V-type proton ATPase subunit (vha-16), Caenorhabditis elegans

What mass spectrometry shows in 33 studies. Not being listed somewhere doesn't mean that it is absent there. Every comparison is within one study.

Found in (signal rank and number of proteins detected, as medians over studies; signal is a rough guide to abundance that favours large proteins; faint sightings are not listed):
• intestine | #210 of 2100 (1 study)
• adult worm | #300 of 2100 (1 study)
• whole organism | #450 of 4100 (6 studies, 280 to 620)
• whole body | #500 of 4700 (7 studies, 190 to 1600)
• L4 larva | #340 of 1700 (1 study)
• young adult | #580 of 3000 (4 studies, 310 to 1400)
• larva | #750 of 3300 (1 study)
• whole animal | #910 of 4300 (5 studies, 52 to 2400)
• whole worm | #670 of 1400 (1 study)
• dauer larva | #1000 of 3100 (1 study)
• embryo | #1000 of 1900 (1 study)
• gonad | #1500 of 2700 (1 study)

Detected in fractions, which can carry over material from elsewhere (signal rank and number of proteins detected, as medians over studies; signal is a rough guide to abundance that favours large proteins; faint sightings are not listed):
• whole animal, insoluble fraction | #300 of 3900 (1 study)
• whole animal, polysomes | #340 of 2900 (1 study)
• whole-animal lysate, soluble fraction | #1000 of 4000 (1 study)

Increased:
• mobility class C vs mobility class B, in single whole aged Caenorhabditis elegans worms: 1.5× (n=10)
• added Sip1 vs no added chaperone, in insoluble fraction of lysate from non-synchronized hsp-17 deletion Caenorhabditis elegans heated at 37 °C: 2.8× (n=4)

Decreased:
• added Sip1 vs no added chaperone, in soluble fraction of lysate from non-synchronized hsp-17 deletion Caenorhabditis elegans heated at 37 °C: 2× (n=4)
• daf-2(e1370) vs wild type, both at day 15 of adulthood, in whole adult C. elegans worms: 1.7× (n=4)

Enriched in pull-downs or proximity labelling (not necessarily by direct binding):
• ATG-18::GFP pull-down in wild-type vs N2 without GFP, in anti-GFP pull-downs from adult Caenorhabditis elegans: quantified only in ATG-18 wild-type (n=3)
• TurboID::PRG-1 pull-down vs TurboID::PIE-1 3'UTR control, in TurboID proximity-labelling pull-downs from adult Caenorhabditis elegans: 2.7× (n=3)
• ENDU-2::EGFP pull-down vs control pull-down, in anti-GFP immunoprecipitates from Caenorhabditis elegans animals: quantified only in ENDU-2 IP (n=2)

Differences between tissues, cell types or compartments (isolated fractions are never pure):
• gonad vs intestine, single-worm tissue, in Caenorhabditis elegans: 50× lower (n=6)
• gonad vs intestine, tissue pooled from five worms, in Caenorhabditis elegans: 63× lower (n=4)
• gonad vs intestine, in Caenorhabditis elegans: 30× lower (n=3)